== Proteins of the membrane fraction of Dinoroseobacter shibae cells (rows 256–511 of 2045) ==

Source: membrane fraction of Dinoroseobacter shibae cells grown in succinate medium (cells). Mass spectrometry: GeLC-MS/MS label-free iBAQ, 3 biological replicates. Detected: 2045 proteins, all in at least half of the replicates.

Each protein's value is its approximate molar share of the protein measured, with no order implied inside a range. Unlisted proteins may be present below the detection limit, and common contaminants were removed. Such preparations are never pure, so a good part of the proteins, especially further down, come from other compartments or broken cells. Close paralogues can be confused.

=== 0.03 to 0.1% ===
Acetyl-coenzyme A carboxylase carboxyl transferase subunit beta (accD); Argininosuccinate synthase (argG); ATP synthase subunit delta (atpH); Light-independent protochlorophyllide reductase subunit B (bchB); ATP-dependent Clp protease proteolytic subunit (clpP); glutamate synthase[Dinoroseobacter shibae DFL-12 DSM 16493] (Dshi_0002); 2-octaprenyl-6-methoxyphenol hydroxylase[Dinoroseobacter shibae DFL-12 DSM 16493] (Dshi_0062); DUF2125 domain-containing protein (Dshi_0065); 3-isopropylmalate dehydrogenase[Dinoroseobacter shibae DFL-12 DSM 16493] (Dshi_0081); type I secretion membrane fusion protein[Dinoroseobacter shibae DFL-12 DSM 16493] (Dshi_0138); type I secretion system ATPase[Dinoroseobacter shibae DFL-12 DSM 16493] (Dshi_0139); VacJ family lipoprotein[Dinoroseobacter shibae DFL-12 DSM 16493] (Dshi_0140); ammonium transporter[Dinoroseobacter shibae DFL-12 DSM 16493] (Dshi_0144); acyl-CoA dehydrogenase[Dinoroseobacter shibae DFL-12 DSM 16493] (Dshi_0204); electron transfer flavoprotein alpha subunit[Dinoroseobacter shibae DFL-12 DSM 16493] (Dshi_0216); electron transfer flavoprotein beta subunit[Dinoroseobacter shibae DFL-12 DSM 16493] (Dshi_0217); NusG antitermination factor[Dinoroseobacter shibae DFL-12 DSM 16493] (Dshi_0259); 50S ribosomal protein L7/L12[Dinoroseobacter shibae DFL-12 DSM 16493] (Dshi_0266); 30S ribosomal protein S10[Dinoroseobacter shibae DFL-12 DSM 16493] (Dshi_0275); preprotein translocase, SecY subunit[Dinoroseobacter shibae DFL-12 DSM 16493] (Dshi_0305); glutamate/glutamine/aspartate/asparagine ABC[Dinoroseobacter shibae DFL-12 DSM 16493] (Dshi_0321); protein of unknown function DUF195[Dinoroseobacter shibae DFL-12 DSM 16493] (Dshi_0364); Uncharacterized protein (Dshi_0480); formate dehydrogenase alpha chain[Dinoroseobacter shibae DFL-12 DSM 16493] (Dshi_0504); ABC-type cobalamin/Fe3+-siderophores transport[Dinoroseobacter shibae DFL-12 DSM 16493] (Dshi_0561); iron-regulated protein[Dinoroseobacter shibae DFL-12 DSM 16493] (Dshi_0563); Imelysin-like domain-containing protein (Dshi_0565).
ABC-type cobalamin/Fe3+-siderophores transport[Dinoroseobacter shibae DFL-12 DSM 16493] (Dshi_0570); rod shape-determining protein mreB[Dinoroseobacter shibae DFL-12 DSM 16493] (Dshi_0595); orotidine 5-phosphate decarboxylase[Dinoroseobacter shibae DFL-12 DSM 16493] (Dshi_0615); basic organic compound ABC-transporter[Dinoroseobacter shibae DFL-12 DSM 16493] (Dshi_0627); DNA polymerase III[Dinoroseobacter shibae DFL-12 DSM 16493] (Dshi_0650); ABC peptide transporter[Dinoroseobacter shibae DFL-12 DSM 16493] (Dshi_0657); ABC peptide transporter[Dinoroseobacter shibae DFL-12 DSM 16493] (Dshi_0658); oxygen-independent coproporphyrinogen III[Dinoroseobacter shibae DFL-12 DSM 16493] (Dshi_0659); nitrogen fixation protein fixG[Dinoroseobacter shibae DFL-12 DSM 16493] (Dshi_0665); coproporphyrinogen 3 oxidase[Dinoroseobacter shibae DFL-12 DSM 16493] (Dshi_0674); carboxyl transferase[Dinoroseobacter shibae DFL-12 DSM 16493] (Dshi_0718); Ppx/GppA phosphatase[Dinoroseobacter shibae DFL-12 DSM 16493] (Dshi_0739); protein of unknown function UPF0118[Dinoroseobacter shibae DFL-12 DSM 16493] (Dshi_0742); ABC transporter related[Dinoroseobacter shibae DFL-12 DSM 16493] (Dshi_0748); DNA topoisomerase IV, B subunit[Dinoroseobacter shibae DFL-12 DSM 16493] (Dshi_0749); aminotransferase class I and II[Dinoroseobacter shibae DFL-12 DSM 16493] (Dshi_0762); protein of unknown function DUF541[Dinoroseobacter shibae DFL-12 DSM 16493] (Dshi_0791); sulfoacetaldehyde acetyltransferase[Dinoroseobacter shibae DFL-12 DSM 16493] (Dshi_0805); malic protein NAD-binding[Dinoroseobacter shibae DFL-12 DSM 16493] (Dshi_0826); 5-Nucleotidase domain protein[Dinoroseobacter shibae DFL-12 DSM 16493] (Dshi_0849); extracellular solute-binding protein family 5[Dinoroseobacter shibae DFL-12 DSM 16493] (Dshi_0872); binding-protein-dependent transport systems[Dinoroseobacter shibae DFL-12 DSM 16493] (Dshi_0881); virulence protein SrfB[Dinoroseobacter shibae DFL-12 DSM 16493] (Dshi_0897); protein of unknown function DUF214[Dinoroseobacter shibae DFL-12 DSM 16493] (Dshi_0902); Uncharacterized protein (Dshi_0904); ABC transporter related[Dinoroseobacter shibae DFL-12 DSM 16493] (Dshi_0907); transcriptional activator[Dinoroseobacter shibae DFL-12 DSM 16493] (Dshi_0908).
thiamine-phosphate diphosphorylase[Dinoroseobacter shibae DFL-12 DSM 16493] (Dshi_0911); serine-type D-Ala-D-Ala carboxypeptidase[Dinoroseobacter shibae DFL-12 DSM 16493] (Dshi_0923); GTP-binding protein YchF[Dinoroseobacter shibae DFL-12 DSM 16493] (Dshi_0954); putative ribonuclease BN[Dinoroseobacter shibae DFL-12 DSM 16493] (Dshi_1005); PhoH family protein[Dinoroseobacter shibae DFL-12 DSM 16493] (Dshi_1016); alcohol dehydrogenase zinc-binding domain[Dinoroseobacter shibae DFL-12 DSM 16493] (Dshi_1078); RDD domain containing protein[Dinoroseobacter shibae DFL-12 DSM 16493] (Dshi_1083); holliday junction DNA helicase RuvB[Dinoroseobacter shibae DFL-12 DSM 16493] (Dshi_1105); Tol-Pal system TolQ[Dinoroseobacter shibae DFL-12 DSM 16493] (Dshi_1108); SAF domain protein[Dinoroseobacter shibae DFL-12 DSM 16493] (Dshi_1130); 3-oxoacid CoA-transferase, A subunit[Dinoroseobacter shibae DFL-12 DSM 16493] (Dshi_1136); translation initiation factor IF-3[Dinoroseobacter shibae DFL-12 DSM 16493] (Dshi_1149); transcriptional regulator[Dinoroseobacter shibae DFL-12 DSM 16493] (Dshi_1156); acriflavin resistance protein[Dinoroseobacter shibae DFL-12 DSM 16493] (Dshi_1162); aminotransferase class I and II[Dinoroseobacter shibae DFL-12 DSM 16493] (Dshi_1168); SurA domain protein[Dinoroseobacter shibae DFL-12 DSM 16493] (Dshi_1187); TRAP transporter[Dinoroseobacter shibae DFL-12 DSM 16493] (Dshi_1194); short-chain dehydrogenase/reductase SDR[Dinoroseobacter shibae DFL-12 DSM 16493] (Dshi_1258); efflux transporter[Dinoroseobacter shibae DFL-12 DSM 16493] (Dshi_1263); aminotransferase class V[Dinoroseobacter shibae DFL-12 DSM 16493] (Dshi_1280); Membrane-anchored protein (Dshi_1286); NADH-quinone oxidoreductase, E subunit[Dinoroseobacter shibae DFL-12 DSM 16493] (Dshi_1313); NADH-quinone oxidoreductase, F subunit[Dinoroseobacter shibae DFL-12 DSM 16493] (Dshi_1316); Lipoprotein (Dshi_1318); tetratricopeptide TPR_2 repeat protein[Dinoroseobacter shibae DFL-12 DSM 16493] (Dshi_1334); peptide chain release factor 3[Dinoroseobacter shibae DFL-12 DSM 16493] (Dshi_1336); Sec-independent translocation protein[Dinoroseobacter shibae DFL-12 DSM 16493] (Dshi_1343).
sec-independent protein translocase[Dinoroseobacter shibae DFL-12 DSM 16493] (Dshi_1345); Lipoprotein (Dshi_1351); ABC transporter related[Dinoroseobacter shibae DFL-12 DSM 16493] (Dshi_1371); TRAP transporter[Dinoroseobacter shibae DFL-12 DSM 16493] (Dshi_1444); UspA domain protein[Dinoroseobacter shibae DFL-12 DSM 16493] (Dshi_1445); TonB-dependent receptor[Dinoroseobacter shibae DFL-12 DSM 16493] (Dshi_1449); DNA gyrase, A subunit[Dinoroseobacter shibae DFL-12 DSM 16493] (Dshi_1476); Lipoprotein (Dshi_1483); acyl-[acyl-carrier-protein]--UDP-N-[Dinoroseobacter shibae DFL-12 DSM 16493] (Dshi_1502); lipid-A-disaccharide synthase[Dinoroseobacter shibae DFL-12 DSM 16493] (Dshi_1504); putative periplasmic ligand-binding protein[Dinoroseobacter shibae DFL-12 DSM 16493] (Dshi_1522); short-chain dehydrogenase/reductase family[Dinoroseobacter shibae DFL-12 DSM 16493] (Dshi_1544); Uncharacterized protein (Dshi_1558); acylase precursor[Dinoroseobacter shibae DFL-12 DSM 16493] (Dshi_1565); histidine kinase[Dinoroseobacter shibae DFL-12 DSM 16493] (Dshi_1573); porin[Dinoroseobacter shibae DFL-12 DSM 16493] (Dshi_1590); spermidine/putrescine import ATP-binding[Dinoroseobacter shibae DFL-12 DSM 16493] (Dshi_1597); 30S ribosomal protein S9[Dinoroseobacter shibae DFL-12 DSM 16493] (Dshi_1601); UPF0053 inner membrane protein[Dinoroseobacter shibae DFL-12 DSM 16493] (Dshi_1613); Invasion associated locus B family protein (Dshi_1615); histidine kinase[Dinoroseobacter shibae DFL-12 DSM 16493] (Dshi_1644); transcriptional regulator[Dinoroseobacter shibae DFL-12 DSM 16493] (Dshi_1660); small conductance mechanosensitive channel[Dinoroseobacter shibae DFL-12 DSM 16493] (Dshi_1709); phosphoribosylformylglycinamidine synthase II[Dinoroseobacter shibae DFL-12 DSM 16493] (Dshi_1713); Outer membrane protein assembly factor BamE domain-containing protein (Dshi_1716); DUF1499 domain-containing protein (Dshi_1734); transketolase 1[Dinoroseobacter shibae DFL-12 DSM 16493] (Dshi_1738).
HTH-type transcriptional regulator[Dinoroseobacter shibae DFL-12 DSM 16493] (Dshi_1763); acetolactate synthase isozyme 3 large subunit[Dinoroseobacter shibae DFL-12 DSM 16493] (Dshi_1779); xanthine phosphoribosyltransferase[Dinoroseobacter shibae DFL-12 DSM 16493] (Dshi_1793); putative universal stress protein[Dinoroseobacter shibae DFL-12 DSM 16493] (Dshi_1807); dihydrolipoyl dehydrogenase[Dinoroseobacter shibae DFL-12 DSM 16493] (Dshi_1811); putative membrane-bound lytic murein[Dinoroseobacter shibae DFL-12 DSM 16493] (Dshi_1864); Integral membrane protein (Dshi_1866); DUF2254 domain-containing protein (Dshi_1877); putative clpA/clpB family protein[Dinoroseobacter shibae DFL-12 DSM 16493] (Dshi_1883); putative salicylate hydroxylase[Dinoroseobacter shibae DFL-12 DSM 16493] (Dshi_1885); ribose import ATP-binding protein[Dinoroseobacter shibae DFL-12 DSM 16493] (Dshi_1947); RND efflux pump membrane fusion protein barrel-sandwich domain-containing protein (Dshi_1951); Alpha/beta hydrolase (Dshi_1952); putative hydrolase[Dinoroseobacter shibae DFL-12 DSM 16493] (Dshi_1953); putative short-chain dehydrogenase[Dinoroseobacter shibae DFL-12 DSM 16493] (Dshi_1954); putative short-chain dehydrogenase[Dinoroseobacter shibae DFL-12 DSM 16493] (Dshi_1955); putative modular PKS system[Dinoroseobacter shibae DFL-12 DSM 16493] (Dshi_1963); ABC-type transport auxiliary lipoprotein component domain-containing protein (Dshi_2047); aspartokinase[Dinoroseobacter shibae DFL-12 DSM 16493] (Dshi_2061); D-serine dehydratase-like domain-containing protein (Dshi_2109); amidophosphoribosyltransferase precursor[Dinoroseobacter shibae DFL-12 DSM 16493] (Dshi_2132); short chain dehydrogenase / reductase[Dinoroseobacter shibae DFL-12 DSM 16493] (Dshi_2135); fructose-bisphosphate aldolase[Dinoroseobacter shibae DFL-12 DSM 16493] (Dshi_2156); pyruvate dehydrogenase E1 component subunit[Dinoroseobacter shibae DFL-12 DSM 16493] (Dshi_2158); hypothetical protein[Dinoroseobacter shibae DFL-12 DSM 16493] (Dshi_2179); putative polyhydroxyalkanoate depolymerase[Dinoroseobacter shibae DFL-12 DSM 16493] (Dshi_2234); 3,4-dihydroxy-2-butanone 4-phosphate synthase[Dinoroseobacter shibae DFL-12 DSM 16493] (Dshi_2251).
Uncharacterized protein (Dshi_2260); RNA polymerase sigma factor[Dinoroseobacter shibae DFL-12 DSM 16493] (Dshi_2261); Putative Flp pilus-assembly TadG-like N-terminal domain-containing protein (Dshi_2267); PQQ dehydrogenase family protein[Dinoroseobacter shibae DFL-12 DSM 16493] (Dshi_2294); putative TRAP C4-dicarboxylate transport system[Dinoroseobacter shibae DFL-12 DSM 16493] (Dshi_2341); ABC transporter[Dinoroseobacter shibae DFL-12 DSM 16493] (Dshi_2380); carbamoyl-phosphate synthase[Dinoroseobacter shibae DFL-12 DSM 16493] (Dshi_2387); aminotransferase[Dinoroseobacter shibae DFL-12 DSM 16493] (Dshi_2393); Histidine kinase (Dshi_2403); conserved hypothetical protein[Dinoroseobacter shibae DFL-12 DSM 16493] (Dshi_2414); cell division protein[Dinoroseobacter shibae DFL-12 DSM 16493] (Dshi_2416); Zinc-finger domain-containing protein (Dshi_2427); UDP-N-acetylmuramoyl-tripeptide--D-alanyl-D-[Dinoroseobacter shibae DFL-12 DSM 16493] (Dshi_2470); cytochrome containing L-lactate dehydrogenase[Dinoroseobacter shibae DFL-12 DSM 16493] (Dshi_2484); pyruvate carboxylase[Dinoroseobacter shibae DFL-12 DSM 16493] (Dshi_2485); CoA-binding domain-containing protein (Dshi_2574); Uncharacterized protein (Dshi_2629); putative anaerobic magnesium-protoporphyrin IX[Dinoroseobacter shibae DFL-12 DSM 16493] (Dshi_2637); carbamoyl-phosphate synthase large chain[Dinoroseobacter shibae DFL-12 DSM 16493] (Dshi_2639); DUF4239 domain-containing protein (Dshi_2642); putative leucine-responsive regulatory protein[Dinoroseobacter shibae DFL-12 DSM 16493] (Dshi_2653); cytochrome-c peroxidase[Dinoroseobacter shibae DFL-12 DSM 16493] (Dshi_2655); carbon monoxide dehydrogenase large chain[Dinoroseobacter shibae DFL-12 DSM 16493] (Dshi_2659); Cytochrome c domain-containing protein (Dshi_2663); quinoprotein ethanol dehydrogenase precursor[Dinoroseobacter shibae DFL-12 DSM 16493] (Dshi_2673); aerobic cobaltochelatase subunit cobS[Dinoroseobacter shibae DFL-12 DSM 16493] (Dshi_2711); Uncharacterized protein (Dshi_2716).
hypothetical protein[Dinoroseobacter shibae DFL-12 DSM 16493] (Dshi_2725); putative magnesium transporter[Dinoroseobacter shibae DFL-12 DSM 16493] (Dshi_2770); Lipoprotein (Dshi_2793); aldo/keto reductase[Dinoroseobacter shibae DFL-12 DSM 16493] (Dshi_2823); ribose import ATP-binding protein[Dinoroseobacter shibae DFL-12 DSM 16493] (Dshi_2843); succinyl-CoA synthetase beta chain[Dinoroseobacter shibae DFL-12 DSM 16493] (Dshi_2878); succinyl-CoA ligase (Dshi_2882); NADP(+) dependentsuccinate-semialdehyde[Dinoroseobacter shibae DFL-12 DSM 16493] (Dshi_2887); ATP-dependent Clp protease ATP-binding subunit[Dinoroseobacter shibae DFL-12 DSM 16493] (Dshi_2939); ABC transporter ATP binding protein[Dinoroseobacter shibae DFL-12 DSM 16493] (Dshi_2961); glyoxylate reductase[Dinoroseobacter shibae DFL-12 DSM 16493] (Dshi_2970); deoxyribose-phosphate aldolase[Dinoroseobacter shibae DFL-12 DSM 16493] (Dshi_3016); PfkB domain protein[Dinoroseobacter shibae DFL-12 DSM 16493] (Dshi_3022); acetyl-CoA acetyltransferase[Dinoroseobacter shibae DFL-12 DSM 16493] (Dshi_3066); acetoacetyl-CoA reductase[Dinoroseobacter shibae DFL-12 DSM 16493] (Dshi_3067); TPR domain protein[Dinoroseobacter shibae DFL-12 DSM 16493] (Dshi_3074); Uncharacterized protein (Dshi_3093); CDP-diacylglycerol--glycerol-3-phosphate[Dinoroseobacter shibae DFL-12 DSM 16493] (Dshi_3105); acetyl-coenzyme A carboxylase carboxyl[Dinoroseobacter shibae DFL-12 DSM 16493] (Dshi_3146); D-alanine aminotransferase[Dinoroseobacter shibae DFL-12 DSM 16493] (Dshi_3150); TRAP transporter - DctP subunit[Dinoroseobacter shibae DFL-12 DSM 16493] (Dshi_3153); ferredoxin-type protein NapG[Dinoroseobacter shibae DFL-12 DSM 16493] (Dshi_3164); aspartate-semialdehyde dehydrogenase[Dinoroseobacter shibae DFL-12 DSM 16493] (Dshi_3240); lipopolysaccharide core biosynthesis[Dinoroseobacter shibae DFL-12 DSM 16493] (Dshi_3241); Chemotaxis protein (Dshi_3262); flagellar MS-ring protein FliF[Dinoroseobacter shibae DFL-12 DSM 16493] (Dshi_3264); flagellar biosynthesis protein FliP[Dinoroseobacter shibae DFL-12 DSM 16493] (Dshi_3267).
cytochrome b[Dinoroseobacter shibae DFL-12 DSM 16493] (Dshi_3277); DNA-binding protein HU[Dinoroseobacter shibae DFL-12 DSM 16493] (Dshi_3288); PEP-CTERM protein-sorting domain-containing protein (Dshi_3312); Invasion associated locus B family protein (Dshi_3314); putative membrane protein of unknown function[Dinoroseobacter shibae DFL-12 DSM 16493] (Dshi_3351); DNA gyrase subunit B[Dinoroseobacter shibae DFL-12 DSM 16493] (Dshi_3355); ATPase involved in chromosome partitioning[Dinoroseobacter shibae DFL-12 DSM 16493] (Dshi_3389); thiol:disulfide interchange protein DsbA[Dinoroseobacter shibae DFL-12 DSM 16493] (Dshi_3405); thiol:disulfide interchange protein DsbE[Dinoroseobacter shibae DFL-12 DSM 16493] (Dshi_3410); adenosylhomocysteinase[Dinoroseobacter shibae DFL-12 DSM 16493] (Dshi_3426); putative PAS/PAC sensor protein[Dinoroseobacter shibae DFL-12 DSM 16493] (Dshi_3433); NADP-dependent malic enzyme[Dinoroseobacter shibae DFL-12 DSM 16493] (Dshi_3467); peptidase M48 Ste24p[Dinoroseobacter shibae DFL-12 DSM 16493] (Dshi_3470); phytoene dehydrogenase[Dinoroseobacter shibae DFL-12 DSM 16493] (Dshi_3508); geranylgeranyl reductase[Dinoroseobacter shibae DFL-12 DSM 16493] (Dshi_3528); regulatory protein PpaA[Dinoroseobacter shibae DFL-12 DSM 16493] (Dshi_3532); ATPase[Dinoroseobacter shibae DFL-12 DSM 16493] (Dshi_3548); transcription elongation protein nusA[Dinoroseobacter shibae DFL-12 DSM 16493] (Dshi_3561); heavy metal transporting P-type ATPase[Dinoroseobacter shibae DFL-12 DSM 16493] (Dshi_3603); Phytanoyl-CoA dioxygenase (Dshi_3684); heavy metal translocating P-type ATPase[Dinoroseobacter shibae DFL-12 DSM 16493] (Dshi_3789); acetolactate synthase[Dinoroseobacter shibae DFL-12 DSM 16493] (Dshi_3840); NADP(+) dependent glutamate dehydrogenase[Dinoroseobacter shibae DFL-12 DSM 16493] (Dshi_3841); protein of unknown function DUF940 membrane[Dinoroseobacter shibae DFL-12 DSM 16493] (Dshi_3858); Lipoprotein (Dshi_3859); Polysaccharide pyruvyl transferase domain-containing protein (Dshi_3863); Secreted protein (Dshi_3966).
P-type DNA transfer ATPase VirB11[Dinoroseobacter shibae DFL-12 DSM 16493] (Dshi_3983); DsbA oxidoreductase[Dinoroseobacter shibae DFL-12 DSM 16493] (Dshi_4063); capsule polysaccharide export protein[Dinoroseobacter shibae DFL-12 DSM 16493] (Dshi_4076); replication protein A[Dinoroseobacter shibae DFL-12 DSM 16493] (Dshi_4104); glucose-1-phosphate thymidylyltransferase[Dinoroseobacter shibae DFL-12 DSM 16493] (Dshi_4118); Uncharacterized protein (Dshi_4138); Enolase (eno); GTPase Era (era); Formate--tetrahydrofolate ligase (fhs); GMP synthase [glutamine-hydrolyzing] (guaA); 1-(5-phosphoribosyl)-5-[(5-phosphoribosylamino)methylideneamino] imidazole-4-carboxamide isomerase (hisA); ATP-dependent protease ATPase subunit HslU (hslU); Ketol-acid reductoisomerase (NADP(+)) (ilvC); 4-hydroxy-3-methylbut-2-en-1-yl diphosphate synthase (flavodoxin) (ispG); Malate dehydrogenase (mdh); UDP-N-acetylglucosamine 1-carboxyvinyltransferase (murA); Transcriptional repressor NrdR (nrdR); NADH-quinone oxidoreductase subunit C (nuoC); NADH-quinone oxidoreductase subunit D (nuoD); NADH-quinone oxidoreductase subunit I (nuoI); Phosphoenolpyruvate carboxykinase (ATP) (pckA); Probable cytosol aminopeptidase (pepA); Glycerol-3-phosphate acyltransferase (plsY); Adenylosuccinate synthetase (purA); Dual-specificity RNA methyltransferase RlmN (rlmN); Ribonuclease PH (rph); Large ribosomal subunit protein uL2 (rplB).
Large ribosomal subunit protein uL6 (rplF); Large ribosomal subunit protein uL10 (rplJ); Large ribosomal subunit protein uL13 (rplM); Large ribosomal subunit protein uL15 (rplO); Large ribosomal subunit protein uL22 (rplV); Large ribosomal subunit protein bL28 (rpmB); Small ribosomal subunit protein uS4 (rpsD); Small ribosomal subunit protein bS6 (rpsF); Small ribosomal subunit protein uS11 (rpsK); Small ribosomal subunit protein bS20 (rpsT); Protein translocase subunit SecA (secA); Probable transaldolase (tal); Ubiquinone/menaquinone biosynthesis C-methyltransferase UbiE (ubiE).